## Vaccinia virus OPG049 – Protein OPG049

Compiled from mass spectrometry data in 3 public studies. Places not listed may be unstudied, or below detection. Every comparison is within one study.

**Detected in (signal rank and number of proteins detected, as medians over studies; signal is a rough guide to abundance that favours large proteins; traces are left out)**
HFFF-TERT fibroblasts (Homo sapiens with Vaccinia virus): rank 2900 of 7200 (1 study)

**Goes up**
vaccinia virus 4 h vs 18 h mock — human HFFF-TERT fibroblasts — 2.6-fold (n=3)
vaccinia virus 6 h vs 18 h mock — human HFFF-TERT fibroblasts — 6.2-fold (n=3)
vaccinia virus 8 h vs 18 h mock — human HFFF-TERT fibroblasts — 11-fold (n=3)
vaccinia virus 12 h vs 18 h mock — human HFFF-TERT fibroblasts — 18-fold (n=3); this study has 2 more such comparisons
vaccinia virus infection (18 h) vs mock — human HFFF-TERT fibroblasts, cell-surface glycoprotein enrichment — 26-fold (n=2)
vvDD-IL15 vaccinia virus infection vs mock — human PANC-1 pancreatic carcinoma cells — 4.3-fold (n=4)
vvDD-IL2 vaccinia virus infection vs mock — human PANC-1 pancreatic carcinoma cells — 3.6-fold (n=4)

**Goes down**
MG132 (from 2 h after infection) vs no MG132, in vaccinia virus infection at 12 h — human HFFF-TERT fibroblasts — 2.3-fold (n=3)